== EEF1D (Elongation factor 1-delta), Equus caballus [A0A3Q2L483] ==

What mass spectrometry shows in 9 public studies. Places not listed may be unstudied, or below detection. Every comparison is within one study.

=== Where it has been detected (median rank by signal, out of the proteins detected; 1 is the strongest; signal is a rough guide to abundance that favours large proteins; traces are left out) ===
- myofibroblasts | rank 290 of 3200 (1 study)
- right ventricle | rank 410 of 4600 (1 study)
- endometrium | rank 280 of 2000 (1 study)
- superficial digital flexor tendon | rank 470 of 4600 (1 study)
- deep digital flexor tendon | rank 470 of 3900 (1 study)
- yolk sac fluid | rank 210 of 660 (1 study)
- left atrium | rank 460 of 3100 (3 studies, 420 to 990)
- common digital extensor tendon | rank 520 of 3800 (1 study)
- dental pulp | rank 290 of 880 (1 study)
- articular cartilage | rank 570 of 3000 (1 study)
- left ventricle | rank 650 of 3600 (2 studies, 370 to 920)
- right atrium | rank 680 of 3900 (2 studies, 420 to 940)